## DG O-16:0_22:5

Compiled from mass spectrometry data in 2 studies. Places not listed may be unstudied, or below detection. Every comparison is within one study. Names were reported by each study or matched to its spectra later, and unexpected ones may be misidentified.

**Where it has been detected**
• kidney (Mus musculus): 1 study
• small intestine (Mus musculus): 1 study
• testis (Mus musculus): 1 study
• mPDAC1 cells (Mus musculus): 1 study
• pancreatic cancer cells (Mus musculus): 1 study

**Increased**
• KrasG12D; Trp53-null mouse pancreatic ductal adenocarcinoma cells (mPDAC1) cultured in TIFM; lipid-depleted vs lipid-replete serum, in TIFM: 2.5-fold (n=3)
• KrasG12D; Trp53-null mouse pancreatic ductal adenocarcinoma cells (mPDAC1) cultured in TIFM supplemented with 1.149 mM arginine vs KrasG12D; Trp53-null mouse pancreatic ductal adenocarcinoma cells (mPDAC1) cultured in TIFM; arginine supplementation (1.149 mM) vs none, in TIFM with lipid-replete serum: 1.8-fold (n=3)

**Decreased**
• KrasG12D; Trp53-null mouse pancreatic ductal adenocarcinoma cells (mPDAC1) cultured in RPMI-1640; lipid-depleted vs lipid-replete serum, in RPMI: 1.7-fold (n=3)
• testis of 8-10 week old male C57BL/6J mice; Fads2 knockout vs wild type: 23-fold (n=3)